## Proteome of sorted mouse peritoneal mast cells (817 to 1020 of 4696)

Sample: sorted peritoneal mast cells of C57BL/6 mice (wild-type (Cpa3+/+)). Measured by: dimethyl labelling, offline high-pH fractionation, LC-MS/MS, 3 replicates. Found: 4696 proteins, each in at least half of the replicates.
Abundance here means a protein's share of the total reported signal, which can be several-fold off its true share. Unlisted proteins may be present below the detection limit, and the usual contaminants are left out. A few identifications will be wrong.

| gene | accession | protein | abundance (ppm) |
| --- | --- | --- | --- |
| Rbbp4 | Q60972 | Histone-binding protein RBBP4 | 110 |
| Dock8 | Q8C147 | Dedicator of cytokinesis protein 8 | 110 |
| Eif3e | P60229 | Eukaryotic translation initiation factor 3 subunit E | 110 |
| Snrpd3 | P62320 | Small nuclear ribonucleoprotein Sm D3 | 110 |
| Cops4 | O88544 | COP9 signalosome complex subunit 4 | 110 |
| Gsr | P47791 | Glutathione reductase, mitochondrial | 110 |
| FAM120A | Q6A0A9 | Constitutive coactivator of PPAR-gamma-like protein 1 | 110 |
| Unc13d | B2RUP2 | Protein unc-13 homolog D | 110 |
| Erlin2 | Q8BFZ9 | Erlin-2 | 110 |
| Cox7a2 | P48771 | Cytochrome c oxidase subunit 7A2, mitochondrial | 110 |
| Gstk1 | Q9DCM2 | Glutathione S-transferase kappa 1 | 110 |
| Ubtf | P25976 | Nucleolar transcription factor 1 | 110 |
| Lamtor1 | Q9CQ22 | Ragulator complex protein LAMTOR1 | 110 |
| Snrpb2 | Q9CQI7 | U2 small nuclear ribonucleoprotein B'' | 110 |
| Efhd2 | Q9D8Y0 | EF-hand domain-containing protein D2 | 110 |
| Bud31 | Q6PGH1 | Protein BUD31 homolog | 110 |
| Dock11 | A2AF47 | Dedicator of cytokinesis protein 11 | 110 |
| Syncrip | Q7TMK9 | Heterogeneous nuclear ribonucleoprotein Q | 110 |
| Fmnl1 | Q9JL26 | Formin-like protein 1 | 110 |
| Eif4g1 | E9PVC5 | Eukaryotic translation initiation factor 4, gamma 1 | 110 |
| Ranbp2 | Q9ERU9 | E3 SUMO-protein ligase RanBP2 | 110 |
| Cox4i1 | P19783 | Cytochrome c oxidase subunit 4 isoform 1, mitochondrial | 110 |
| Nsun2 | Q1HFZ0 | RNA cytosine C(5)-methyltransferase NSUN2 | 110 |
| Hnrnpul1 | Q8VDM6 | Heterogeneous nuclear ribonucleoprotein U-like protein 1 | 110 |
| Ssr1 | Q9CY50 | Translocon-associated protein subunit alpha | 110 |
| Thumpd1 | Q99J36 | THUMP domain-containing protein 1 | 110 |
| Gfpt1 | P47856 | Glutamine--fructose-6-phosphate aminotransferase [isomerizing] 1 | 110 |
| Pitrm1 | Q8K411 | Presequence protease, mitochondrial | 110 |
| Rps7 | P62082 | Small ribosomal subunit protein eS7 | 110 |
| Pcmt1 | P23506 | Protein-L-isoaspartate(D-aspartate) O-methyltransferase | 110 |
| Hsd17b4 | P51660 | Peroxisomal multifunctional enzyme type 2 | 110 |
| Dctn2 | Q99KJ8 | Dynactin subunit 2 | 110 |
| Pafah2 | Q8VDG7 | Platelet-activating factor acetylhydrolase 2, cytoplasmic | 100 |
| Myg1 | Q9JK81 | MYG1 exonuclease | 100 |
| Ptbp1 | P17225 | Polypyrimidine tract-binding protein 1 | 100 |
| Gimap4 | Q99JY3 | GTPase IMAP family member 4 | 100 |
| Nfatc1 | O88942 | Nuclear factor of activated T-cells, cytoplasmic 1 | 100 |
| Polr2a | P08775 | DNA-directed RNA polymerase II subunit RPB1 | 100 |
| Nars1 | Q8BP47 | Asparagine--tRNA ligase, cytoplasmic | 100 |
| Mthfd1l | Q3V3R1 | Monofunctional C1-tetrahydrofolate synthase, mitochondrial | 100 |
| Ddb1 | Q3U1J4 | DNA damage-binding protein 1 | 100 |
| Mecp2 | Q9Z2D6 | Methyl-CpG-binding protein 2 | 100 |
| Hsd17b12 | O70503 | Very-long-chain 3-oxoacyl-CoA reductase | 100 |
| Eif3h | Q91WK2 | Eukaryotic translation initiation factor 3 subunit H | 100 |
| Rps17 | P63276 | Small ribosomal subunit protein eS17 | 100 |
| Hcls1 | P49710 | Hematopoietic lineage cell-specific protein | 100 |
| Snrpa | Q62189 | U1 small nuclear ribonucleoprotein A | 100 |
| Mcm3 | P25206 | DNA replication licensing factor MCM3 | 100 |
| Ptk2b | Q9QVP9 | Protein-tyrosine kinase 2-beta | 100 |
| Nckap1l | Q8K1X4 | Nck-associated protein 1-like | 100 |
| Chchd3 | Q9CRB9 | MICOS complex subunit Mic19 | 100 |
| Etf1 | Q8BWY3 | Eukaryotic peptide chain release factor subunit 1 | 100 |
| Hmcn2 | A2AJ76 | Hemicentin-2 | 100 |
| H2-K1 | P01901 | H-2 class I histocompatibility antigen, K-B alpha chain | 100 |
| Arpc3 | Q9JM76 | Actin-related protein 2/3 complex subunit 3 | 100 |
| Fech | P22315 | Ferrochelatase, mitochondrial | 100 |
| Rcc2 | Q8BK67 | Protein RCC2 | 100 |
| Eci1 | P42125 | Enoyl-CoA delta isomerase 1, mitochondrial | 100 |
| Mtarc2 | Q922Q1 | Mitochondrial amidoxime reducing component 2 | 100 |
| Rpl24 | Q8BP67 | Large ribosomal subunit protein eL24 | 100 |
| Rgs10 | Q9CQE5 | Regulator of G-protein signaling 10 | 100 |
| Tmx1 | Q8VBT0 | Thioredoxin-related transmembrane protein 1 | 100 |
| Pak2 | Q8CIN4 | Serine/threonine-protein kinase PAK 2 | 100 |
| Snrnp70 | Q62376 | U1 small nuclear ribonucleoprotein 70 kDa | 100 |
| Ap2m1 | P84091 | AP-2 complex subunit mu | 100 |
| Ccdc50 | Q810U5 | Coiled-coil domain-containing protein 50 | 100 |
| Pacsin2 | Q9WVE8 | Protein kinase C and casein kinase substrate in neurons protein 2 | 100 |
| Psmd11 | Q8BG32 | 26S proteasome non-ATPase regulatory subunit 11 | 100 |
| Pdha1 | P35486 | Pyruvate dehydrogenase E1 component subunit alpha, somatic form, mitochondrial | 100 |
| Rtn4 | Q99P72 | Reticulon-4 | 99 |
| Akap13 | E9Q394 | A-kinase anchor protein 13 | 99 |
| Cdc37 | Q61081 | Hsp90 co-chaperone Cdc37 | 99 |
| Son | Q9QX47 | Protein SON | 99 |
| Myl1 | P05977 | Myosin light chain 1/3, skeletal muscle isoform | 99 |
| Ap3b1 | Q9Z1T1 | AP-3 complex subunit beta-1 | 98 |
| Psmd12 | Q9D8W5 | 26S proteasome non-ATPase regulatory subunit 12 | 98 |
| Safb2 | Q80YR5 | Scaffold attachment factor B2 | 98 |
| Supt5h | O55201 | Transcription elongation factor SPT5 | 98 |
| Wnk1 | P83741 | Serine/threonine-protein kinase WNK1 | 98 |
| Ppm1g | Q61074 | Protein phosphatase 1G | 98 |
| Snu13 | Q9D0T1 | NHP2-like protein 1 | 98 |
| Gtf2i | Q9ESZ8 | General transcription factor II-I | 97 |
| Rad21 | Q61550 | Double-strand-break repair protein rad21 homolog | 97 |
| Ola1 | Q9CZ30 | Obg-like ATPase 1 | 97 |
| Slc25a20 | Q9Z2Z6 | Mitochondrial carnitine/acylcarnitine carrier protein | 97 |
| Aga | Q64191 | N(4)-(beta-N-acetylglucosaminyl)-L-asparaginase | 97 |
| Shmt2 | Q9CZN7 | Serine hydroxymethyltransferase, mitochondrial | 96 |
| Nagk | Q9QZ08 | N-acetyl-D-glucosamine kinase | 96 |
| Eif3j1/Eif3j2 | Q3UGC7 | Eukaryotic translation initiation factor 3 subunit J-A | 96 |
| Cnpy2 | Q9QXT0 | Protein canopy homolog 2 | 95 |
| Wasf2 | Q8BH43 | Actin-binding protein WASF2 | 95 |
| Clip1 | Q922J3 | CAP-Gly domain-containing linker protein 1 | 95 |
| Aifm1 | Q9Z0X1 | Apoptosis-inducing factor 1, mitochondrial | 95 |
| Mtap | Q9CQ65 | S-methyl-5'-thioadenosine phosphorylase | 95 |
| Pycard | Q9EPB4 | Apoptosis-associated speck-like protein containing a CARD | 95 |
| Gnas | P63094 | Guanine nucleotide-binding protein G(s) subunit alpha isoforms short | 94 |
| Letm1 | Q9Z2I0 | Mitochondrial proton/calcium exchanger protein | 94 |
| Bin2 | D3Z6Q9 | Bridging integrator 2 | 94 |
| Cmpk1 | Q9DBP5 | UMP-CMP kinase | 94 |
| Bcl2l13 | P59017 | Bcl-2-like protein 13 | 94 |
| Plekho2 | Q8K124 | Pleckstrin homology domain-containing family O member 2 | 94 |
| Eef1b | O70251 | Elongation factor 1-beta | 94 |
| Tapbp | Q9R233 | Tapasin | 94 |
| Sf1 | Q64213 | Splicing factor 1 | 94 |
| Txnl1 | Q8CDN6 | Thioredoxin-like protein 1 | 94 |
| Ppp3r1 | Q63810 | Calcineurin subunit B type 1 | 94 |
| Ubr4 | A2AN08 | E3 ubiquitin-protein ligase UBR4 | 94 |
| Slc25a24 | Q8BMD8 | Mitochondrial adenyl nucleotide antiporter SLC25A24 | 93 |
| Rps10 | P63325 | Small ribosomal subunit protein eS10 | 93 |
| Rpl34 | Q9D1R9 | Large ribosomal subunit protein eL34 | 93 |
| Arhgef6 | Q8K4I3 | Rho guanine nucleotide exchange factor 6 | 93 |
| Polr2b | Q8CFI7 | DNA-directed RNA polymerase II subunit RPB2 | 93 |
| Sae1 | Q9R1T2 | SUMO-activating enzyme subunit 1 | 93 |
| Tomm70 | Q9CZW5 | Mitochondrial import receptor subunit TOM70 | 93 |
| Sp110 | Q8BVK9 | Sp110 nuclear body protein | 93 |
| Pstpip2 | Q99M15 | Proline-serine-threonine phosphatase-interacting protein 2 | 92 |
| Vps13c | Q8BX70 | Intermembrane lipid transfer protein VPS13C | 92 |
| Rps23 | P62267 | Small ribosomal subunit protein uS12 | 92 |
| Rap1a | P62835 | Ras-related protein Rap-1A | 92 |
| Oxct1 | Q9D0K2 | Succinyl-CoA:3-ketoacid coenzyme A transferase 1, mitochondrial | 92 |
| Lancl1 | O89112 | Glutathione S-transferase LANCL1 | 92 |
| Hars1 | Q61035 | Histidine--tRNA ligase, cytoplasmic | 92 |
| Gbp7 | Q91Z40 | Guanylate-binding protein 7 | 92 |
| Lgals3 | P16110 | Galectin-3 | 92 |
| Lman1 | Q9D0F3 | Protein ERGIC-53 | 91 |
| Dlst | Q9D2G2 | Dihydrolipoyllysine-residue succinyltransferase component of 2-oxoglutarate dehydrogenase complex, mitochondrial | 91 |
| Gnpda1 | O88958 | Glucosamine-6-phosphate deaminase 1 | 91 |
| Fndc3a | Q8BX90 | Fibronectin type-III domain-containing protein 3A | 91 |
| Rps13 | P62301 | Small ribosomal subunit protein uS15 | 91 |
| Uqcrh | P99028 | Cytochrome b-c1 complex subunit 6, mitochondrial | 91 |
| Txndc5 | Q91W90 | Thioredoxin domain-containing protein 5 | 91 |
| Abce1 | P61222 | ATP-binding cassette sub-family E member 1 | 90 |
| Ppp1r7 | Q3UM45 | Protein phosphatase 1 regulatory subunit 7 | 90 |
| Pdcd4 | Q61823 | Programmed cell death protein 4 | 90 |
| Rab21 | P35282 | Ras-related protein Rab-21 | 90 |
| Iars1 | Q8BU30 | Isoleucine--tRNA ligase, cytoplasmic | 90 |
| Ankfy1 | Q810B6 | Rabankyrin-5 | 90 |
| Ap2a1 | P17426 | AP-2 complex subunit alpha-1 | 90 |
| Sts | P50427 | Steryl-sulfatase | 90 |
| Mta2 | Q9R190 | Metastasis-associated protein MTA2 | 90 |
| Mcu | Q3UMR5 | Calcium uniporter protein, mitochondrial | 89 |
| Syne3 | Q4FZC9 | Nesprin-3 | 89 |
| Siae | P70665 | Sialate O-acetylesterase | 89 |
| Ddah2 | Q99LD8 | Putative hydrolase DDAH2 | 89 |
| Opa1 | P58281 | Dynamin-like GTPase OPA1, mitochondrial | 89 |
| Pura | P42669 | Transcriptional activator protein Pur-alpha | 89 |
| Vapa | Q9WV55 | Vesicle-associated membrane protein-associated protein A | 89 |
| Cds2 | Q99L43 | Phosphatidate cytidylyltransferase 2 | 89 |
| Puf60 | Q3UEB3 | Poly(U)-binding-splicing factor PUF60 | 89 |
| S100a6 | P14069 | Protein S100-A6 | 89 |
| Lpxn | Q99N69 | Leupaxin | 89 |
| Suclg1 | Q9WUM5 | Succinate--CoA ligase [ADP/GDP-forming] subunit alpha, mitochondrial | 89 |
| Nsfl1c | Q9CZ44 | NSFL1 cofactor p47 | 88 |
| Clint1 | Q99KN9 | Clathrin interactor 1 | 88 |
| Vasp | P70460 | Vasodilator-stimulated phosphoprotein | 88 |
| Mif | P34884 | Macrophage migration inhibitory factor | 88 |
| Sars1 | P26638 | Serine--tRNA ligase, cytoplasmic | 88 |
| Sqor | Q9R112 | Sulfide:quinone oxidoreductase, mitochondrial | 88 |
| Atp6v1c1 | Q9Z1G3 | V-type proton ATPase subunit C 1 | 88 |
| Rbm14 | Q8C2Q3 | RNA-binding protein 14 | 88 |
| Oat | P29758 | Ornithine aminotransferase, mitochondrial | 88 |
| Atp6v1g1 | Q9CR51 | V-type proton ATPase subunit G 1 | 88 |
| Aars1 | Q8BGQ7 | Alanine--tRNA ligase, cytoplasmic | 88 |
| Nfkb1 | P25799 | Nuclear factor NF-kappa-B p105 subunit | 88 |
| Fnbp1 | Q80TY0 | Formin-binding protein 1 | 87 |
| Ctsz | Q9WUU7 | Cathepsin Z | 87 |
| Psmc1 | P62192 | 26S proteasome regulatory subunit 4 | 87 |
| Myo1f | P70248 | Unconventional myosin-If | 87 |
| Ube2m | P61082 | NEDD8-conjugating enzyme Ubc12 | 87 |
| Rab18 | P35293 | Ras-related protein Rab-18 | 87 |
| Sarnp | Q9D1J3 | SAP domain-containing ribonucleoprotein | 86 |
| Sod2 | P09671 | Superoxide dismutase [Mn], mitochondrial | 86 |
| Add3 | Q9QYB5 | Gamma-adducin | 86 |
| Pafah1b3 | Q61205 | Platelet-activating factor acetylhydrolase IB subunit alpha1 | 86 |
| Rpl19 | P84099 | Large ribosomal subunit protein eL19 | 86 |
| Man2a1 | P27046 | Alpha-mannosidase 2 | 86 |
| Pcbp2 | Q61990 | Poly(rC)-binding protein 2 | 86 |
| Atp6v0a1 | Q9Z1G4 | V-type proton ATPase 116 kDa subunit a 1 | 86 |
| Ndufa10 | Q99LC3 | NADH dehydrogenase [ubiquinone] 1 alpha subcomplex subunit 10, mitochondrial | 85 |
| Wdfy4 | E9Q2M9 | WD repeat- and FYVE domain-containing protein 4 | 85 |
| Ndufa5 | Q9CPP6 | NADH dehydrogenase [ubiquinone] 1 alpha subcomplex subunit 5 | 85 |
| Abr | Q5SSL4 | Active breakpoint cluster region-related protein | 85 |
| Psmb6 | Q60692 | Proteasome subunit beta type-6 | 85 |
| Ap1m1 | P35585 | AP-1 complex subunit mu-1 | 85 |
| Ap3d1 | O54774 | AP-3 complex subunit delta-1 | 85 |
| Exoc4 | O35382 | Exocyst complex component 4 | 85 |
| Ndufv1 | Q91YT0 | NADH dehydrogenase [ubiquinone] flavoprotein 1, mitochondrial | 85 |
| Krt8 | P11679 | Keratin, type II cytoskeletal 8 | 85 |
| Por | P37040 | NADPH--cytochrome P450 reductase | 84 |
| Tars1 | Q9D0R2 | Threonine--tRNA ligase 1, cytoplasmic | 84 |
| Fabp5 | Q05816 | Fatty acid-binding protein 5 | 84 |
| Lypla1 | P97823 | Acyl-protein thioesterase 1 | 84 |
| Psmb3 | Q9R1P1 | Proteasome subunit beta type-3 | 84 |
| Ckap4 | Q8BMK4 | Cytoskeleton-associated protein 4 | 83 |
| Rps6 | P62754 | Small ribosomal subunit protein eS6 | 83 |
| Thop1 | Q8C1A5 | Thimet oligopeptidase | 83 |
| Actbl2 | Q8BFZ3 | Beta-actin-like protein 2 | 83 |
| Stat1 | P42225 | Signal transducer and activator of transcription 1 | 83 |
| Ttc38 | A3KMP2 | Tetratricopeptide repeat protein 38 | 82 |
| Ppid | Q9CR16 | Peptidyl-prolyl cis-trans isomerase D | 82 |
| Ncf2 | O70145 | Neutrophil cytosol factor 2 | 82 |
| Ppp1r12a | Q9DBR7 | Protein phosphatase 1 regulatory subunit 12A | 82 |
| Btk | P35991 | Tyrosine-protein kinase BTK | 82 |
| Sirt2 | Q8VDQ8 | NAD-dependent protein deacetylase sirtuin-2 | 82 |